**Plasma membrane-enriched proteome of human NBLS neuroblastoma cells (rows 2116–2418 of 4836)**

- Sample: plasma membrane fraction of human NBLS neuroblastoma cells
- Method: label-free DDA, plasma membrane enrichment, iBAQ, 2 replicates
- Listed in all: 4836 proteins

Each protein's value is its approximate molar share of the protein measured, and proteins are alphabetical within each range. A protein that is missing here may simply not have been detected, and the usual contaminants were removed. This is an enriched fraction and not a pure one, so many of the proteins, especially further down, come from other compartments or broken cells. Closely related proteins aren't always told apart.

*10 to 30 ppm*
symbol,accession,name
ABCB11,O95342,Bile salt export pump
ABCC10,Q5T3U5,ATP-binding cassette sub-family C member 10
ACAA2,P42765,"3-ketoacyl-CoA thiolase, mitochondrial"
ACTL6A,O96019,Actin-like protein 6A
ACVR1,Q04771,Activin receptor type-1
ACVR2A,P27037,Activin receptor type-2A
ADARB1,P78563,Double-stranded RNA-specific editase 1
ADGRL1,O94910,Adhesion G protein-coupled receptor L1
AFG3L2,Q9Y4W6,Mitochondrial inner membrane m-AAA protease component AFG3L2
ALDH1A2,O94788,Retinal dehydrogenase 2
ALDH9A1,P49189,4-trimethylaminobutyraldehyde dehydrogenase
ALG10/ALG10B,Q5BKT4,"Dol-P-Glc:Glc(2)Man(9)GlcNAc(2)-PP-Dol alpha-1,2-glucosyltransferase"
AP2S1,P53680,AP-2 complex subunit sigma
ARL15,Q9NXU5,ADP-ribosylation factor-like protein 15
ARSA,P15289,Arylsulfatase A
ARSB,P15848,Arylsulfatase B
ASPHD1,Q5U4P2,Aspartate beta-hydroxylase domain-containing protein 1
ASTN2,O75129,Astrotactin-2
ATP13A2,Q9NQ11,Polyamine-transporting ATPase 13A2
ATP5IF1,Q9UII2,"ATPase inhibitor, mitochondrial"
B4GALT4,O60513,"Beta-1,4-galactosyltransferase 4"
B4GAT1,O43505,"Beta-1,4-glucuronyltransferase 1"
B9D2,Q9BPU9,B9 domain-containing protein 2
BCAT2,O15382,"Branched-chain-amino-acid aminotransferase, mitochondrial"
BCCIP,Q9P287,BRCA2 and CDKN1A-interacting protein
BID,P55957,BH3-interacting domain death agonist
BLOC1S2,Q6QNY1,Biogenesis of lysosome-related organelles complex 1 subunit 2
BNIP1,Q12981,Vesicle transport protein SEC20
BOK,Q9UMX3,Bcl-2-related ovarian killer protein
BZW1,Q7L1Q6,eIF5-mimic protein 2
C1orf43,Q9BWL3,Protein C1orf43
C2CD5,Q86YS7,C2 domain-containing protein 5
CALCB,P10092,Calcitonin gene-related peptide 2
CAMK2G,Q13555,Calcium/calmodulin-dependent protein kinase type II subunit gamma
CAMKV,Q8NCB2,CaM kinase-like vesicle-associated protein
CANT1,Q8WVQ1,Soluble calcium-activated nucleotidase 1
CAPNS1,P04632,Calpain small subunit 1
CARM1,Q86X55,Histone-arginine methyltransferase CARM1
CARS1,P49589,"Cysteine--tRNA ligase, cytoplasmic"
CARTPT,Q16568,Cocaine- and amphetamine-regulated transcript protein
CAT,P04040,Catalase
CBX1,P83916,Chromobox protein homolog 1
CCDC134,Q9H6E4,Coiled-coil domain-containing protein 134
CD99L2,Q8TCZ2,CD99 antigen-like protein 2
CDKN2AIPNL,Q96HQ2,CDKN2AIP N-terminal-like protein
CEP44,Q9C0F1,Centrosomal protein of 44 kDa
CHCHD5,Q9BSY4,Coiled-coil-helix-coiled-coil-helix domain-containing protein 5
CHN1,P15882,N-chimaerin
CHPF,Q8IZ52,Chondroitin sulfate synthase 2
CHRNA3,P32297,Neuronal acetylcholine receptor subunit alpha-3
CIB1,Q99828,Calcium and integrin-binding protein 1
CISD1,Q9NZ45,CDGSH iron-sulfur domain-containing protein 1
COCH,O43405,Cochlin
COPB2,P35606,Coatomer subunit beta'
COPG2,Q9UBF2,Coatomer subunit gamma-2
CORO1A,P31146,Coronin-1A
CPLX1,O14810,Complexin-1
CPT1C,Q8TCG5,Palmitoyl thioesterase CPT1C
CSNK2A2,P19784,Casein kinase II subunit alpha'
CSRP2,Q16527,Cysteine and glycine-rich protein 2
CTDNEP1,O95476,CTD nuclear envelope phosphatase 1
CTNNAL1,Q9UBT7,Alpha-catulin
CYRIA,Q9H0Q0,CYFIP-related Rac1 interactor A
DAZAP1,Q96EP5,DAZ-associated protein 1
DEK,P35659,Protein DEK
DERA,Q9Y315,Deoxyribose-phosphate aldolase
DKK3,Q9UBP4,Dickkopf-related protein 3
DST,Q03001,Dystonin
DUSP3,P51452,Dual specificity protein phosphatase 3
ECSIT,Q9BQ95,"Evolutionarily conserved signaling intermediate in Toll pathway, mitochondrial"
EFCAB14,O75071,EF-hand calcium-binding domain-containing protein 14
EFR3B,Q9Y2G0,Protein EFR3 homolog B
EHD4,Q9H223,EH domain-containing protein 4
EIF2S2,P20042,Eukaryotic translation initiation factor 2 subunit 2
EIF3B,P55884,Eukaryotic translation initiation factor 3 subunit B
EIF4A2,Q14240,Eukaryotic initiation factor 4A-II
EIF4G2,P78344,Eukaryotic translation initiation factor 4 gamma 2
EIPR1,Q53HC9,EARP and GARP complex-interacting protein 1
ELAPOR2,A8MWY0,Endosome/lysosome-associated apoptosis and autophagy regulator family member 2
ENOPH1,Q9UHY7,Enolase-phosphatase E1
EVA1B,Q9NVM1,Protein eva-1 homolog B
EXOC4,Q96A65,Exocyst complex component 4
EXOC7,Q9UPT5,Exocyst complex component 7
FADD,Q13158,FAS-associated death domain protein
FAM171A2,A8MVW0,Protein FAM171A2
FBLL1,A6NHQ2,RNA 2'-O-methyltransferase FBLL1
FCGRT,P55899,IgG receptor FcRn large subunit p51
FGFR1,P11362,Fibroblast growth factor receptor 1
FKBP7,Q9Y680,Peptidyl-prolyl cis-trans isomerase FKBP7
FKRP,Q9H9S5,Ribitol 5-phosphate transferase FKRP
FLII,Q13045,Protein flightless-1 homolog
FNTA,P49354,Protein farnesyltransferase/geranylgeranyltransferase type-1 subunit alpha
FTH1,P02794,Ferritin heavy chain
G3BP1,Q13283,Ras GTPase-activating protein-binding protein 1
GALC,P54803,Galactocerebrosidase
GET1,O00258,Guided entry of tail-anchored proteins factor 1
GET4,Q7L5D6,Golgi to ER traffic protein 4 homolog
GFPT1,Q06210,Glutamine--fructose-6-phosphate aminotransferase [isomerizing] 1
GFUS,Q13630,GDP-L-fucose synthase
GGT7,Q9UJ14,Glutathione hydrolase 7
GIT1,Q9Y2X7,ARF GTPase-activating protein GIT1
GLA,P06280,Alpha-galactosidase A
GLRX3,O76003,Glutaredoxin-3
GNPTG,Q9UJJ9,N-acetylglucosamine-1-phosphotransferase subunit gamma
GPR158,Q5T848,Metabotropic glycine receptor
GRAMD4,Q6IC98,GRAM domain-containing protein 4
GRID1,Q9ULK0,"Glutamate receptor ionotropic, delta-1"
GRK6,P43250,G protein-coupled receptor kinase 6
GRWD1,Q9BQ67,Glutamate-rich WD repeat-containing protein 1
GSTM1,P09488,Glutathione S-transferase Mu 1
H1-4,P10412,Histone H1.4
HID1,Q8IV36,Protein HID1
HIP1,O00291,Huntingtin-interacting protein 1
HK2,P52789,Hexokinase-2
HMGN1,P05114,Non-histone chromosomal protein HMG-14
HNRNPUL1,Q9BUJ2,Heterogeneous nuclear ribonucleoprotein U-like protein 1
HSPA13,P48723,Heat shock 70 kDa protein 13
IGF2BP3,O00425,Insulin-like growth factor 2 mRNA-binding protein 3
IMPA2,O14732,Inositol monophosphatase 2
IPO4,Q8TEX9,Importin-4
IRGQ,Q8WZA9,Immunity-related GTPase family Q protein
ISOC1,Q96CN7,Isochorismatase domain-containing protein 1
ISYNA1,Q9NPH2,Inositol-3-phosphate synthase 1
JAK1,P23458,Tyrosine-protein kinase JAK1
KCNMA1,Q12791,Calcium-activated potassium channel subunit alpha-1
KIAA0319L,Q8IZA0,Dyslexia-associated protein KIAA0319-like protein
KIF1A,Q12756,Kinesin-like protein KIF1A
KIF2A,O00139,Kinesin-like protein KIF2A
LAMC1,P11047,Laminin subunit gamma-1
LBR,Q14739,Delta(14)-sterol reductase LBR
LEPROT,O15243,Leptin receptor gene-related protein
LIMCH1,Q9UPQ0,LIM and calponin homology domains-containing protein 1
LIMS1,P48059,LIM and senescent cell antigen-like-containing domain protein 1
LIN7C,Q9NUP9,Protein lin-7 homolog C
LINGO1,Q96FE5,Leucine-rich repeat and immunoglobulin-like domain-containing nogo receptor-interacting protein 1
LRP8,Q14114,Low-density lipoprotein receptor-related protein 8
LRRC8B,Q6P9F7,Volume-regulated anion channel subunit LRRC8B
LRRFIP1,Q32MZ4,Leucine-rich repeat flightless-interacting protein 1
LSG1,Q9H089,Large subunit GTPase 1 homolog
LSM7,Q9UK45,U6 snRNA-associated Sm-like protein LSm7
LSM8,O95777,U6 snRNA-associated Sm-like protein LSm8
MACROH2A1,O75367,Core histone macro-H2A.1
MAN1A2,O60476,"Mannosyl-oligosaccharide 1,2-alpha-mannosidase IB"
MANSC1,Q9H8J5,MANSC domain-containing protein 1
MAOB,P27338,Amine oxidase [flavin-containing] B
MAP2K1,Q02750,Dual specificity mitogen-activated protein kinase kinase 1
MAVS,Q7Z434,Mitochondrial antiviral-signaling protein
MCM3,P25205,DNA replication licensing factor MCM3
MFSD10,Q14728,Major facilitator superfamily domain-containing protein 10
MFSD11,O43934,UNC93-like protein MFSD11
MIX23,Q4VC31,Protein MIX23
MPV17,P39210,Mitochondrial inner membrane protein Mpv17
MRI1,Q9BV20,Methylthioribose-1-phosphate isomerase
MRPL4,Q9BYD3,Large ribosomal subunit protein uL4m
MT1X/MT2A/MT1G/…,P80297,Metallothionein-1X
MTX1,Q13505,Metaxin-1
MYEF2,Q9P2K5,Myelin expression factor 2
MYG1,Q9HB07,MYG1 exonuclease
NDRG3,Q9UGV2,Protein NDRG3
NDRG4,Q9ULP0,Protein NDRG4
NDUFA3,O95167,NADH dehydrogenase [ubiquinone] 1 alpha subcomplex subunit 3
NDUFAB1,O14561,"Acyl carrier protein, mitochondrial"
NDUFV3,P56181,"NADH dehydrogenase [ubiquinone] flavoprotein 3, mitochondrial"
NEO1,Q92859,Neogenin
NFXL1,Q6ZNB6,NF-X1-type zinc finger protein NFXL1
NHP2,Q9NX24,H/ACA ribonucleoprotein complex subunit 2
NIF3L1,Q9GZT8,NIF3-like protein 1
NKAIN1,Q4KMZ8,Sodium/potassium-transporting ATPase subunit beta-1-interacting protein 1
NLGN2,Q8NFZ4,Neuroligin-2
NMT1,P30419,Glycylpeptide N-tetradecanoyltransferase 1
NOLC1,Q14978,Nucleolar and coiled-body phosphoprotein 1
NOP16,Q9Y3C1,Nucleolar protein 16
NPM3,O75607,Nucleoplasmin-3
NRBP1,Q9UHY1,Nuclear receptor-binding protein
NRSN2,Q9GZP1,Neurensin-2
NUDT12,Q9BQG2,NAD-capped RNA hydrolase NUDT12
NUP155,O75694,Nuclear pore complex protein Nup155
OTULINL,Q9NUU6,Inactive ubiquitin thioesterase OTULINL
P3H1,Q32P28,Prolyl 3-hydroxylase 1
PALS1,Q8N3R9,Protein PALS1
PCDHB16,Q9NRJ7,Protocadherin beta-16
PCDHB5,Q9Y5E4,Protocadherin beta-5
PCSK1,P29120,Neuroendocrine convertase 1
PDXK,O00764,Pyridoxal kinase
PEX16,Q9Y5Y5,Peroxisomal membrane protein PEX16
PFDN1,O60925,Prefoldin subunit 1
PGLS,O95336,6-phosphogluconolactonase
PLA2G15,Q8NCC3,Lysosomal phospholipase A and acyltransferase
PLAA,Q9Y263,Phospholipase A-2-activating protein
PLEC,Q15149,Plectin
PLPP6,Q8IY26,Polyisoprenoid diphosphate/phosphate phosphohydrolase PLPP6
PNKD,Q8N490,Probable thioesterase PNKD
POLE3,Q9NRF9,DNA polymerase epsilon subunit 3
PPFIA1,Q13136,Liprin-alpha-1
PPFIBP1,Q86W92,Liprin-beta-1
PPM1A,P35813,Protein phosphatase 1A
PPP1R18,Q6NYC8,Phostensin
PPP1R9B,Q96SB3,Neurabin-2
PRKAB1,Q9Y478,5'-AMP-activated protein kinase subunit beta-1
PRKAR2B,P31323,cAMP-dependent protein kinase type II-beta regulatory subunit
PSMD8,P48556,26S proteasome non-ATPase regulatory subunit 8
PTDSS2,Q9BVG9,Phosphatidylserine synthase 2
PTP4A3,O75365,Protein tyrosine phosphatase type IVA 3
PTPRG,P23470,Receptor-type tyrosine-protein phosphatase gamma
PTRHD1,Q6GMV3,Putative peptidyl-tRNA hydrolase PTRHD1
PYCR1,P32322,"Pyrroline-5-carboxylate reductase 1, mitochondrial"
Q6ZSR9,Q6ZSR9,Uncharacterized protein FLJ45252
QPCTL,Q9NXS2,Glutaminyl-peptide cyclotransferase-like protein
RAB3B,P20337,Ras-related protein Rab-3B
RAB3GAP2,Q9H2M9,Rab3 GTPase-activating protein non-catalytic subunit
RANBP2,P49792,E3 SUMO-protein ligase RanBP2
RCC1,P18754,Regulator of chromosome condensation
RECK,O95980,Reversion-inducing cysteine-rich protein with Kazal motifs
RFC3,P40938,Replication factor C subunit 3
RFC4,P35249,Replication factor C subunit 4
RHOBTB3,O94955,Rho-related BTB domain-containing protein 3
RHOQ,P17081,Rho-related GTP-binding protein RhoQ
RNASET2,O00584,Ribonuclease T2
RNF170,Q96K19,E3 ubiquitin-protein ligase RNF170
RNF5,Q99942,E3 ubiquitin-protein ligase RNF5
ROR1,Q01973,Inactive tyrosine-protein kinase transmembrane receptor ROR1
RPE,Q96AT9,Ribulose-phosphate 3-epimerase
RRAGA,Q7L523,Ras-related GTP-binding protein A
RRBP1,Q9P2E9,Ribosome-binding protein 1
RRS1,Q15050,Ribosome biogenesis regulatory protein homolog
RUNDC3A,Q59EK9,RUN domain-containing protein 3A
SCD5,Q86SK9,Stearoyl-CoA desaturase 5
SCGN,O76038,Secretagogin
SCP2,P22307,Sterol carrier protein 2
SDC2,P34741,Syndecan-2
SEH1L,Q96EE3,Nucleoporin SEH1
SEL1L,Q9UBV2,Protein sel-1 homolog 1
SH3BGRL,O75368,Adapter SH3BGRL
SLC19A1,P41440,Reduced folate transporter
SLC22A17,Q8WUG5,Solute carrier family 22 member 17
SLC35A4,L0R6Q1,SLC35A4 upstream open reading frame protein
SLC35D3,Q5M8T2,Solute carrier family 35 member D3
SLC35F2,Q8IXU6,Solute carrier family 35 member F2
SLC5A3,P53794,Sodium/myo-inositol cotransporter
SLC6A6,P31641,Sodium- and chloride-dependent taurine transporter
SLC7A11,Q9UPY5,Cystine/glutamate transporter
SMC2,O95347,Structural maintenance of chromosomes protein 2
SMIM7,Q9BQ49,Small integral membrane protein 7
SNRNP40,Q96DI7,U5 small nuclear ribonucleoprotein 40 kDa protein
SNRNP70,P08621,U1 small nuclear ribonucleoprotein 70 kDa
SNRPA,P09012,U1 small nuclear ribonucleoprotein A
SNRPA1,P09661,U2 small nuclear ribonucleoprotein A'
SNX6,Q9UNH7,Sorting nexin-6
SORCS1,Q8WY21,VPS10 domain-containing receptor SorCS1
SQSTM1,Q13501,Sequestosome-1
SRP68,Q9UHB9,Signal recognition particle subunit SRP68
SRSF3,P84103,Serine/arginine-rich splicing factor 3
SRSF4,Q08170,Serine/arginine-rich splicing factor 4
SUCLG2,Q96I99,"Succinate--CoA ligase [GDP-forming] subunit beta, mitochondrial"
SURF1,Q15526,Surfeit locus protein 1
SYVN1,Q86TM6,E3 ubiquitin-protein ligase synoviolin
TANGO6,Q9C0B7,Transport and Golgi organization protein 6 homolog
THBS3,P49746,Thrombospondin-3
TIMM44,O43615,Mitochondrial import inner membrane translocase subunit TIM44
TIMP2,P16035,Metalloproteinase inhibitor 2
TKFC,Q3LXA3,Triokinase/FMN cyclase
TMBIM6,P55061,Bax inhibitor 1
TMEM120A,Q9BXJ8,Transmembrane protein 120A
TMEM214,Q6NUQ4,Transmembrane protein 214
TMEM243,Q9BU79,Transmembrane protein 243
TMEM64,Q6YI46,Transmembrane protein 64
TMEM87B,Q96K49,Transmembrane protein 87B
TMTC3,Q6ZXV5,Protein O-mannosyl-transferase TMTC3
TOM1,O60784,Target of Myb1 membrane trafficking protein
TRAPPC2B/TRAPPC2,P0DI82,Trafficking protein particle complex subunit 2B
TRAPPC5,Q8IUR0,Trafficking protein particle complex subunit 5
TRAPPC6B,Q86SZ2,Trafficking protein particle complex subunit 6B
TREX1,Q9NSU2,Three-prime repair exonuclease 1
TSPAN14,Q8NG11,Tetraspanin-14
TSPAN2,O60636,Tetraspanin-2
TSPAN6,O43657,Tetraspanin-6
TSPYL5,Q86VY4,Testis-specific Y-encoded-like protein 5
U2AF2,P26368,Splicing factor U2AF 65 kDa subunit
UBAC2,Q8NBM4,Ubiquitin-associated domain-containing protein 2
UBXN6,Q9BZV1,UBX domain-containing protein 6
UGDH,O60701,UDP-glucose 6-dehydrogenase
ULK3,Q6PHR2,Serine/threonine-protein kinase ULK3
UMPS,P11172,Uridine 5'-monophosphate synthase
USP39,Q53GS9,Ubiquitin carboxyl-terminal hydrolase 39
USP46,P62068,Ubiquitin carboxyl-terminal hydrolase 46
USP7,Q93009,Ubiquitin carboxyl-terminal hydrolase 7
UXS1,Q8NBZ7,UDP-glucuronic acid decarboxylase 1
VANGL1,Q8TAA9,Vang-like protein 1
VIP,P01282,VIP peptides
VPS18,Q9P253,Vacuolar protein sorting-associated protein 18 homolog
VPS25,Q9BRG1,Vacuolar protein-sorting-associated protein 25
WDR5,P61964,WD repeat-containing protein 5
WDR54,Q9H977,WD repeat-containing protein 54
ZDHHC13,Q8IUH4,Palmitoyltransferase ZDHHC13
ZDHHC17,Q8IUH5,Palmitoyltransferase ZDHHC17
ZDHHC18,Q9NUE0,Palmitoyltransferase ZDHHC18
ZDHHC2,Q9UIJ5,Palmitoyltransferase ZDHHC2
ZDHHC5,Q9C0B5,Palmitoyltransferase ZDHHC5
ZDHHC6,Q9H6R6,Palmitoyltransferase ZDHHC6
ZNF512,Q96ME7,Zinc finger protein 512
ZNF598,Q86UK7,E3 ubiquitin-protein ligase ZNF598
ZW10,O43264,Centromere/kinetochore protein zw10 homolog
ZYX,Q15942,Zyxin